**Sus scrofa BLTP3B, Bridge-like lipid transfer protein family member 3B**

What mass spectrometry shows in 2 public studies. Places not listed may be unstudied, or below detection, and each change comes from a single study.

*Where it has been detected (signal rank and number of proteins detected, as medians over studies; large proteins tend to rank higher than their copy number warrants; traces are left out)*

  caudate nucleus  rank 2300 of 5100 (1 study)
  cerebral cortex  rank 3000 of 4600 (1 study)
  pancreatic ductal organoids  rank 5200 of 8300 (1 study)